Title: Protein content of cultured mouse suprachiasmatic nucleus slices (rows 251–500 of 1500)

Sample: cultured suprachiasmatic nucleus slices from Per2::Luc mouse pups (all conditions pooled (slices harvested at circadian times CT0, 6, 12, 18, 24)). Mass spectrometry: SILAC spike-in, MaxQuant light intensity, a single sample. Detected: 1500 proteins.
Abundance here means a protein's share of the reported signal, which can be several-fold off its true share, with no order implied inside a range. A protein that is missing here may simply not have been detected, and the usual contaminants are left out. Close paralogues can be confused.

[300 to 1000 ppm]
Gene	Accession	Protein
Aars1	Q8BGQ7	Alanine--tRNA ligase, cytoplasmic
Abcd3	P55096	ATP-binding cassette sub-family D member 3
Acaa1a/Acaa1b	Q921H8	3-ketoacyl-CoA thiolase A, peroxisomal
Acadvl	P50544	Very long-chain specific acyl-CoA dehydrogenase, mitochondrial
Acot7	Q91V12	Cytosolic acyl coenzyme A thioester hydrolase
Acsf2	Q8VCW8	Medium-chain acyl-CoA ligase ACSF2, mitochondrial
Acsl6	Q91WC3	Long-chain-fatty-acid--CoA ligase 6
Actr1a	P61164	Alpha-centractin
Actr2	P61161	Actin-related protein 2
Actr3	Q99JY9	Actin-related protein 3
Add1	Q9QYC0	Alpha-adducin
Add3	Q9QYB5	Gamma-adducin
Ahcy	P50247	Adenosylhomocysteinase
Akr1a1	Q9JII6	Aldo-keto reductase family 1 member A1
Alb	P07724	Albumin
Aldh7a1	Q9DBF1	Alpha-aminoadipic semialdehyde dehydrogenase
Anxa2	P07356	Annexin A2
Apex1	P28352	DNA repair nuclease/redox regulator APEX1
Apoe	P08226	Apolipoprotein E
Arl8b/Arl8a	Q9CQW2	ADP-ribosylation factor-like protein 8B
Arpc2	Q9CVB6	Actin-related protein 2/3 complex subunit 2
Arpc4	P59999	Actin-related protein 2/3 complex subunit 4
Atic	Q9CWJ9	Bifunctional purine biosynthesis protein ATIC
Atp5me	Q06185	ATP synthase F(0) complex subunit e, mitochondrial
Atp5mg	Q9CPQ8	ATP synthase F(0) complex subunit g, mitochondrial
Atp5pf	P97450	ATP synthase peripheral stalk subunit F6, mitochondrial
Atp6v1g1	Q9CR51	V-type proton ATPase subunit G 1
Atp6v1h	Q8BVE3	V-type proton ATPase subunit H
Atxn10	P28658	Ataxin-10
Bsg	P18572	Basigin
Ca2	P00920	Carbonic anhydrase 2
Calb1	P12658	Calbindin
Cap1	P40124	Adenylyl cyclase-associated protein 1
Capn2	O08529	Calpain-2 catalytic subunit
Capza2	P47754	F-actin-capping protein subunit alpha-2
Cat	P24270	Catalase
Cbr1	P48758	Carbonyl reductase [NADPH] 1
Cd81	P35762	CD81 antigen
Cdc42	P60766	Cell division control protein 42 homolog
Cdh2	P15116	Cadherin-2
Cisd1	Q91WS0	CDGSH iron-sulfur domain-containing protein 1
Ckmt1	P30275	Creatine kinase U-type, mitochondrial
Coro1c	Q9WUM4	Coronin-1C
Cox5a	P12787	Cytochrome c oxidase subunit 5A, mitochondrial
Cox6b1	P56391	Cytochrome c oxidase subunit 6B1
Cox6c	Q9CPQ1	Cytochrome c oxidase subunit 6C
Csrp1	P97315	Cysteine and glycine-rich protein 1
Ctnna1	P26231	Catenin alpha-1
Ctnnb1	Q02248	Catenin beta-1
Cyb5a	P56395	Cytochrome b5
Cycs	P62897	Cytochrome c, somatic
Dbn1	Q9QXS6	Drebrin
Dctn2	Q99KJ8	Dynactin subunit 2
Ddost	O54734	Dolichyl-diphosphooligosaccharide--protein glycosyltransferase 48 kDa subunit
Ddt	O35215	D-dopachrome decarboxylase
Ddx39b/Ddx39a	Q9Z1N5	Spliceosome RNA helicase Ddx39b
Ddx5	Q61656	Probable ATP-dependent RNA helicase DDX5
Dhx9	O70133	ATP-dependent RNA helicase A
Dlat	Q8BMF4	Dihydrolipoyllysine-residue acetyltransferase component of pyruvate dehydrogenase complex, mitochondrial
Dlst	Q9D2G2	Dihydrolipoyllysine-residue succinyltransferase component of 2-oxoglutarate dehydrogenase complex, mitochondrial
Dnm1	P39053	Dynamin-1
Dpysl3	Q62188	Dihydropyrimidinase-related protein 3
Dstn	Q9R0P5	Destrin
Echs1	Q8BH95	Enoyl-CoA hydratase, mitochondrial
Eef1a2	P62631	Elongation factor 1-alpha 2
Eef1d	P57776	Elongation factor 1-delta
Eif4a2	P10630	Eukaryotic initiation factor 4A-II
Eif4h	Q9WUK2	Eukaryotic translation initiation factor 4H
Eif5a	P63242	Eukaryotic translation initiation factor 5A-1
Epb41l2	O70318	Band 4.1-like protein 2
Epb41l3	Q9WV92	Band 4.1-like protein 3
Epdr1	Q99M71	Mammalian ependymin-related protein 1
Ephx1	Q9D379	Epoxide hydrolase 1
Eprs1	Q8CGC7	Bifunctional glutamate/proline--tRNA ligase
Esd	Q9R0P3	S-formylglutathione hydrolase
Etfb	Q9DCW4	Electron transfer flavoprotein subunit beta
Ezr	P26040	Ezrin
Farp1	F8VPU2	FERM, ARHGEF and pleckstrin domain-containing protein 1
Fh	P97807	Fumarate hydratase, mitochondrial
Fhl1	P97447	Four and a half LIM domains protein 1
Fkbp1a	P26883	Peptidyl-prolyl cis-trans isomerase FKBP1A
G6pdx	Q00612	Glucose-6-phosphate 1-dehydrogenase X
Gad2	P48320	Glutamate decarboxylase 2
Ganab	Q8BHN3	Neutral alpha-glucosidase AB
Gbp2	Q9Z0E6	Guanylate-binding protein 2
Glo1	Q9CPU0	Lactoylglutathione lyase
Gls	D3Z7P3	Glutaminase kidney isoform, mitochondrial
Gna11	P21278	Guanine nucleotide-binding protein subunit alpha-11
Gnas	P63094	Guanine nucleotide-binding protein G(s) subunit alpha isoforms short
Gng12	Q9DAS9	Guanine nucleotide-binding protein G(I)/G(S)/G(O) subunit gamma-12
Gng2	P63213	Guanine nucleotide-binding protein G(I)/G(S)/G(O) subunit gamma-2
Gpd1	P13707	Glycerol-3-phosphate dehydrogenase [NAD(+)], cytoplasmic
Gpm6a	P35802	Neuronal membrane glycoprotein M6-a
Gsta4	P24472	Glutathione S-transferase A4
Gstm5	P48774	Glutathione S-transferase Mu 5
H1-3	P43277	Histone H1.3
H1-5	P43276	Histone H1.5
Hibadh	Q99L13	3-hydroxyisobutyrate dehydrogenase, mitochondrial
Hmgb1	P63158	High mobility group protein B1
Hnrnpc	Q9Z204	Heterogeneous nuclear ribonucleoproteins C1/C2
Hnrnpl	Q8R081	Heterogeneous nuclear ribonucleoprotein L
Hnrnpm	Q9D0E1	Heterogeneous nuclear ribonucleoprotein M
Hp1bp3	Q3TEA8	Heterochromatin protein 1-binding protein 3
Hprt1	P00493	Hypoxanthine-guanine phosphoribosyltransferase
Hsd17b4	P51660	Peroxisomal multifunctional enzyme type 2
Hspa2	P17156	Heat shock-related 70 kDa protein 2
Hyou1	Q9JKR6	Hypoxia up-regulated protein 1
Idh1	O88844	Isocitrate dehydrogenase [NADP] cytoplasmic
Idh3g	P70404	Isocitrate dehydrogenase [NAD] subunit gamma 1, mitochondrial
Ilf2	Q9CXY6	Interleukin enhancer-binding factor 2
Impact	O55091	Protein IMPACT
Ivd	Q9JHI5	Isovaleryl-CoA dehydrogenase, mitochondrial
Khsrp	Q3U0V1	Far upstream element-binding protein 2
Lap3	Q9CPY7	Cytosol aminopeptidase
Lgals1	P16045	Galectin-1
Lmna	P48678	Prelamin-A/C
Lrrc59	Q922Q8	Leucine-rich repeat-containing protein 59
Lxn	P70202	Latexin
Map1a	Q9QYR6	Microtubule-associated protein 1A
Map4	P27546	Microtubule-associated protein 4
Marcks	P26645	Myristoylated alanine-rich C-kinase substrate
Me1	P06801	NADP-dependent malic enzyme
Mtch2	Q791V5	Mitochondrial carrier homolog 2
Myh10	Q61879	Myosin-10
Ndufa10	Q99LC3	NADH dehydrogenase [ubiquinone] 1 alpha subcomplex subunit 10, mitochondrial
Ndufa4	Q62425	Cytochrome c oxidase subunit NDUFA4
Ndufs1	Q91VD9	NADH-ubiquinone oxidoreductase 75 kDa subunit, mitochondrial
Nes	Q6P5H2	Nestin
Nipsnap2	O55126	Protein NipSnap homolog 2
Nono	Q99K48	Non-POU domain-containing octamer-binding protein
Npm1	Q61937	Nucleophosmin
Otub1	Q7TQI3	Ubiquitin thioesterase OTUB1
Oxct1	Q9D0K2	Succinyl-CoA:3-ketoacid coenzyme A transferase 1, mitochondrial
Pabpc1	P29341	Polyadenylate-binding protein 1
Pafah1b1	P63005	Platelet-activating factor acetylhydrolase IB subunit beta
Pafah1b2	Q61206	Platelet-activating factor acetylhydrolase IB subunit alpha2
Pals2	Q9JLB0	Protein PALS2
Pcbp2	Q61990	Poly(rC)-binding protein 2
Pcsk1n	Q9QXV0	ProSAAS
Pdha1	P35486	Pyruvate dehydrogenase E1 component subunit alpha, somatic form, mitochondrial
Pdia4	P08003	Protein disulfide-isomerase A4
Pdia6	Q922R8	Protein disulfide-isomerase A6
Pdxk	Q8K183	Pyridoxal kinase
Pea15	Q62048	Astrocytic phosphoprotein PEA-15
Pgd	Q9DCD0	6-phosphogluconate dehydrogenase, decarboxylating
Phb1	P67778	Prohibitin 1
Phb2	O35129	Prohibitin-2
Phgdh	Q61753	D-3-phosphoglycerate dehydrogenase
Phyhipl	Q8BGT8	Phytanoyl-CoA hydroxylase-interacting protein-like
Ppib	P24369	Peptidyl-prolyl cis-trans isomerase B
Ppp2ca/Ppp2cb	P63330	Serine/threonine-protein phosphatase 2A catalytic subunit alpha isoform
Prdx3	P20108	Thioredoxin-dependent peroxide reductase, mitochondrial
Prepl	Q8C167	Prolyl endopeptidase-like
Psat1	Q99K85	Phosphoserine aminotransferase
Psma1	Q9R1P4	Proteasome subunit alpha type-1
Psma5	Q9Z2U1	Proteasome subunit alpha type-5
Psma6	Q9QUM9	Proteasome subunit alpha type-6
Psma7	Q9Z2U0	Proteasome subunit alpha type-7
Psmb5	O55234	Proteasome subunit beta type-5
Psmc5	P62196	26S proteasome regulatory subunit 8
Psmd2	Q8VDM4	26S proteasome non-ATPase regulatory subunit 2
Ptges3	Q9R0Q7	Prostaglandin E synthase 3
Ptprn	Q60673	Receptor-type tyrosine-protein phosphatase-like N
Pura	P42669	Transcriptional activator protein Pur-alpha
Qdpr	Q8BVI4	Dihydropteridine reductase
Rab10	P61027	Ras-related protein Rab-10
Rab11b/Rab11a	P46638	Ras-related protein Rab-11B
Rab14	Q91V41	Ras-related protein Rab-14
Rab1a	P62821	Ras-related protein Rab-1A
Rab1b	Q9D1G1	Ras-related protein Rab-1B
Rab2a	P53994	Ras-related protein Rab-2A
Rab3a	P63011	Ras-related protein Rab-3A
Rab5c	P35278	Ras-related protein Rab-5C
Rac1/Rac3/Rac2	P63001	Ras-related C3 botulinum toxin substrate 1
Ran	P62827	GTP-binding nuclear protein Ran
Rhoc	Q62159	Rho-related GTP-binding protein RhoC
Rnh1	Q91VI7	Ribonuclease inhibitor
Rpl10a	P53026	Large ribosomal subunit protein uL1
Rpl11	Q9CXW4	Large ribosomal subunit protein uL5
Rpl14	Q9CR57	Large ribosomal subunit protein eL14
Rpl21	O09167	Large ribosomal subunit protein eL21
Rpl22	P67984	Large ribosomal subunit protein eL22
Rpl23	P62830	Large ribosomal subunit protein uL14
Rpl23a	P62751	Large ribosomal subunit protein uL23
Rpl27a	P14115	Large ribosomal subunit protein uL15
Rpl3	P27659	Large ribosomal subunit protein uL3
Rpl30	P62889	Large ribosomal subunit protein eL30
Rpl6	P47911	Large ribosomal subunit protein eL6
Rpl8	P62918	Large ribosomal subunit protein uL2
Rplp0	P14869	Large ribosomal subunit protein uL10
Rpn1	Q91YQ5	Dolichyl-diphosphooligosaccharide--protein glycosyltransferase subunit 1
Rpn2	Q9DBG6	Dolichyl-diphosphooligosaccharide--protein glycosyltransferase subunit 2
Rps11	P62281	Small ribosomal subunit protein uS17
Rps12	P63323	Small ribosomal subunit protein eS12
Rps13	P62301	Small ribosomal subunit protein uS15
Rps14	P62264	Small ribosomal subunit protein uS11
Rps15a	P62245	Small ribosomal subunit protein uS8
Rps16	P14131	Small ribosomal subunit protein uS9
Rps18	P62270	Small ribosomal subunit protein uS13
Rps19	Q9CZX8	Small ribosomal subunit protein eS19
Rps26	P62855	Small ribosomal subunit protein eS26
Rps3a	P97351	Small ribosomal subunit protein eS1
Rps4x	P62702	Small ribosomal subunit protein eS4
Rps6	P62754	Small ribosomal subunit protein eS6
Rps9	Q6ZWN5	Small ribosomal subunit protein uS4
Rrbp1	Q99PL5	Ribosome-binding protein 1
Rtcb	Q99LF4	RNA-splicing ligase RtcB homolog
Rtn1	Q8K0T0	Reticulon-1
RTRAF	Q9CQE8	RNA transcription, translation and transport factor protein
Scp2	P32020	Sterol carrier protein 2
Septin2	P42208	Septin-2
Septin5	Q9Z2Q6	Septin-5
Serbp1	Q9CY58	SERPINE1 mRNA-binding protein 1
Sfxn1	Q99JR1	Sideroflexin-1
Sfxn3	Q91V61	Sideroflexin-3
Skp1	Q9WTX5	S-phase kinase-associated protein 1
Slc16a1	P53986	Monocarboxylate transporter 1
Slc3a2	P10852	Amino acid transporter heavy chain SLC3A2
Snap91	Q61548	Clathrin coat assembly protein AP180
Snd1	Q78PY7	Staphylococcal nuclease domain-containing protein 1
Snrpd1	P62315	Small nuclear ribonucleoprotein Sm D1
Snrpd3	P62320	Small nuclear ribonucleoprotein Sm D3
Srsf3	P84104	Serine/arginine-rich splicing factor 3
Stx1b	P61264	Syntaxin-1B
Sucla2	Q9Z2I9	Succinate--CoA ligase [ADP-forming] subunit beta, mitochondrial
Sv2a	Q9JIS5	Synaptic vesicle glycoprotein 2A
Syt1	P46096	Synaptotagmin-1
Tagln2	Q9WVA4	Transgelin-2
Tagln3	Q9R1Q8	Transgelin-3
Taldo1	Q93092	Transaldolase
Tomm70	Q9CZW5	Mitochondrial import receptor subunit TOM70
Tpm3	P21107	Tropomyosin alpha-3 chain
Tppp3	Q9CRB6	Tubulin polymerization-promoting protein family member 3
Tpt1	P63028	Translationally-controlled tumor protein
Tubb3	Q9ERD7	Tubulin beta-3 chain
Tubb4a	Q9D6F9	Tubulin beta-4A chain
Tufm	Q8BFR5	Elongation factor Tu, mitochondrial
Txn	P10639	Thioredoxin
Ube2n	P61089	Ubiquitin-conjugating enzyme E2 N
Ubqln2	Q9QZM0	Ubiquilin-2
Ugp2	Q91ZJ5	UTP--glucose-1-phosphate uridylyltransferase
Usp5	P56399	Ubiquitin carboxyl-terminal hydrolase 5
Vapa	Q9WV55	Vesicle-associated membrane protein-associated protein A
Vip	P32648	VIP peptides
Vps35	Q9EQH3	Vacuolar protein sorting-associated protein 35

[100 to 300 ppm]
Gene	Accession	Name
Fus	P56959	RNA-binding protein FUS
Nadk2	Q8C5H8	NAD kinase 2, mitochondrial
Psmd11	Q8BG32	26S proteasome non-ATPase regulatory subunit 11
Syncrip	Q7TMK9	Heterogeneous nuclear ribonucleoprotein Q
Ube2v1/Ube2v2	Q9CZY3	Ubiquitin-conjugating enzyme E2 variant 1